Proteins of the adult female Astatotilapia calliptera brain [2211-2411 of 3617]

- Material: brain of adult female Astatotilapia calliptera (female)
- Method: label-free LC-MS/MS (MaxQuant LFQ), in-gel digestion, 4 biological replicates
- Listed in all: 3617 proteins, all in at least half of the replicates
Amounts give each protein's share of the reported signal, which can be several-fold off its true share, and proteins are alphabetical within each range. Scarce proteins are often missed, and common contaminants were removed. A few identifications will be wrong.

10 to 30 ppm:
acbd6 (acyl-CoA binding domain containi); adam10b (disintegrin and metalloprote); aglb (amylo-alpha-1, 6-glucosidase,); AGO3 (protein argonaute-3); agpat3 (1-acylglycerol-3-phosphate O); ak3 (adenylate kinase 3); akr7a3 (aflatoxin B1 aldehyde reductas); anks1b (ankyrin repeat and sterile al); aox6 (aldehyde oxidase 1); aplp2 (amyloid beta precursor like pro); apobb.2 (apolipoprotein B-100-like); arfip2b (arfaptin-2-like); arhgap35b (rho GTPase-activating pro); arl1 (ADP ribosylation factor like G); ATP6V0C (V-type proton ATPase 16 kDa p); b2m (beta-2-microglobulin); bcs1l (mitochondrial chaperone BCS1); bdh1 (3-hydroxybutyrate dehydrogenase); BTF3 (basic transcription factor 3); bub3 (BUB3 mitotic checkpoint protein); C16orf70 (chromosome 7 C16orf70 homolo); cacna1eb (calcium channel, voltage-de); camk1da (calcium/calmodulin dependent); cars2 (cysteinyl-tRNA synthetase 2,); caska (calcium/calmodulin dependent ser).
chkb (choline kinase beta); chmp7 (charged multivesicular body p); chp1 (calcineurin like EF-hand protei); clip1a (CAP-Gly domain containing li); clptm1 (CLPTM1 regulator of GABA typ); cnr1 (cannabinoid receptor 1); CNTNAP2 (contactin associated protein); cops8 (COP9 signalosome subunit 8); cox6b2 (cytochrome c oxidase subunit); cpvl (carboxypeptidase vitellogenic l); ctsc (cathepsin C); dnajc5ga (DnaJ heat shock protein fam); dph5 (diphthamide biosynthesis 5); dpp6b (dipeptidyl aminopeptidase-like); eif2b1 (eukaryotic translation initia); eif4g3a (eukaryotic translation initiat); ENSACLP00000004022.1 (ras-related protein Rab-5C); ENSACLP00000005276.1 (chromobox 1); ENSACLP00000005330.1 (coagulation factor XI-like); ENSACLP00000006869.1; ENSACLP00000012097.1 (ubiquitin-like protein 4A); ENSACLP00000013420.1; ENSACLP00000013585.1 (CDGSH iron-sulfur domain-containing protein 3, mito); ENSACLP00000014095.1 (XK-related protein 5-like); ENSACLP00000014395.1 (OCIA domain containing 1).
ENSACLP00000015663.1 (bifunctional protein GlmU-like); ENSACLP00000015741.1 (serine/threonine-protein phosphatase 2A 55 kDa r); ENSACLP00000015865.1 (myelin protein zero like 2); ENSACLP00000018264.1 (prostaglandin reductase 1-like); ENSACLP00000024033.1 (phosphatidylinositol 3,4,5-trisphosphate 3-phosphata); ENSACLP00000024557.1 (proteasome assembly chaperone 1); ENSACLP00000026182.1 (UPF0687 protein C20orf27 homolog); ENSACLP00000027045.1 (rho-related GTP-binding protein RhoA-B-like); ENSACLP00000027227.1 (serine/threonine-protein phosphatase 6 catalytic s); ENSACLP00000027722.1 (complement factor I); ENSACLP00000029869.1 (uncharacterized protein At2g34460, chloroplasti); ENSACLP00000035533.1 (chimerin 1); ENSACLP00000038320.1; ENSACLP00000039215.1; ENSACLP00000041069.1 (apolipoprotein C-I-like); erc1a (ELKS/RAB6-interacting/CAST fam); ERMP1 (endoplasmic reticulum metallop); exoc2 (exocyst complex component 2); fam131ba (family with sequence similari); fbl (fibrillarin); fgf12b (fibroblast growth factor 12); fgf1a (putative fibroblast growth fact); fibcd1 (fibrinogen C domain containin); galm (galactose mutarotase); gatd1 (glutamine amidotransferase like).
gba (glucosylceramidase beta); GHITM (growth hormone inducible trans); git1; glrx (glutaredoxin); glrx5 (glutaredoxin-related protein 5); gltpb (glycolipid transfer protein-li); gnas (GNAS complex locus); gng13a (guanine nucleotide-binding pro); gnpda1 (glucosamine-6-phosphate isome); gria2a (glutamate receptor 2-like); grin1a (glutamate ionotropic receptor); gripap1 (GRIP1 associated protein 1); gstz1 (glutathione S-transferase zeta); hint2 (histidine triad nucleotide bin); hint3 (histidine triad nucleotide bi); ifih1 (interferon induced with helica); igsf21a (immunoglobin superfamily, mem); ipo7 (importin 7); jpt1b (Jupiter microtubule associated); klc1a (kinesin light chain 1); letmd1 (LETM1 domain containing 1); lman2 (lectin, mannose binding 2); lrrc4ba (leucine rich repeat containing); lxn (latexin); magi1b (membrane associated guanylate).
mcamb (melanoma cell adhesion molecu); MDGA2 (MAM domain containing glycosylp); MFAP4 (microfibril-associated glycoprot); mob1bb (MOB kinase activator 1B); mturn (maturin, neural progenitor di); myl1 (myosin light chain 1, skeletal); MYL12B (myosin regulatory light chain); myo18ab (myosin XVIIIAb); nadk2 (NAD kinase 2, mitochondrial); nckipsd (NCK interacting protein with); neto2b (neuropilin and tolloid like 2); nova1 (RNA-binding protein Nova-1-like); npsn (nephrosin); nsfb (vesicle-fusing ATPase-like); nt5c1ab (cytosolic 5-nucleotidase 1A); omga (oligodendrocyte-myelin glycoprot); pam (peptidylglycine alpha-amidating mon); PCBD2 (pterin-4 alpha-carbinolamine d); pcmtl (protein-L-isoaspartate(D-aspar); pcsk2 (proprotein convertase subtilis); pfdn6 (prefoldin subunit 6); pfkla (ATP-dependent 6-phosphofructo); pgbd5 (piggyBac transposable element); pick1 (protein interacting with PRKCA); pip5k1ab (phosphatidylinositol 4-phos).
pip5kl1 (phosphatidylinositol-4-phosph); PITPNM2 (membrane-associated phosphat); plxna1a (plexin A1a); ppp1cab (serine/threonine-protein pho); ppp1r21 (protein phosphatase 1 regula); ppp2r5eb (protein phosphatase 2, regula); psma6a (proteasome subunit alpha typ); ptprsa (receptor-type tyrosine-prote); pudp (pseudouridine 5-phosphatase); QKI (protein quaking-B-like); rab18a (ras-related protein Rab-18); rab27b (RAB27B, member RAS oncogene fa); rab35b (RAB35, member RAS oncogene fami); RAB39B (ras-related protein Rab-39B); rab8a (ras-related protein Rab-8A-li); rangap1a (Ran GTPase activating protei); rbks (ribokinase); rcc1 (regulator of chromosome condensat); reep2 (receptor accessory protein 2); rer1 (retention in endoplasmic retic); rhebl1 (Ras homolog, mTORC1 binding li); rnls (renalase, FAD dependent amine oxidas); rpl18 (ribosomal protein L18); rpl24 (ribosomal protein L24); rpl26 (60S ribosomal protein L26).
rpl27 (ribosomal protein L27); rpl30 (60S ribosomal protein L30); rpl35 (60S ribosomal protein L35); RPL7A (ribosomal protein L7a); rps24 (ribosomal protein S24); rps26 (ribosomal protein S26); rtraf (RNA transcription, translation); samm50 (sorting and assembly machinery); scp2a (sterol carrier protein 2); scrn3 (secernin 3); sec24c (SEC24 homolog C, COPII coat com); SEC61A1 (protein transport protein Sec); sec61b (SEC61 translocon beta subunit); serpinf2b (serpin family F member 2); sf1 (splicing factor 1); sf3a3 (splicing factor 3a subunit 3); shisa7a (protein shisa-7-like); si:ch211-114m9.1 (rho GTPase-activati); si:ch211-153b23.5 (glutamine amidotra); si:dkey-46i9.1 (si:dkey-46i9.1); slc16a1b (monocarboxylate transporter); SLC25A1 (tricarboxylate transport pro); slc25a3b (solute carrier family 25 m); smarcc2 (SWI/SNF related, matrix asso); snx5 (sorting nexin 5).
ssb (small RNA binding exonuclease p); stard5 (StAR related lipid transfer dom); sult4a1 (sulfotransferase family 4A, m); suox (sulfite oxidase); SYAP1 (synapse-associated protein 1-li); syngap1a (synaptic Ras GTPase activa); tbc1d10b (TBC1 domain family member 10B); TENM1 (teneurin transmembrane protein); tfam (transcription factor A, mitocho); thumpd1 (THUMP domain containing 1); tmem14ca (transmembrane protein 14C-li); tomm34 (translocase of outer mitochon); TRAPPC2B (trafficking protein particl); tspo (translocator protein); uba3 (ubiquitin like modifier activat); ube3a (ubiquitin-protein ligase E3A); ublcp1 (ubiquitin like domain contain); umps (uridine monophosphate synthetas); vcpip1 (valosin containing protein (p97); vps26a (VPS26, retromer complex compon); vps50 (VPS50 subunit of EARP/GARPII c); vps51 (VPS51 subunit of GARP complex); xrn2 (5-3 exoribonuclease 2); zc3h15 (zinc finger CCCH-type contai); zgc:77056 (KIAA1143 ortholog).
zmp:0000000846 (tenascin-like).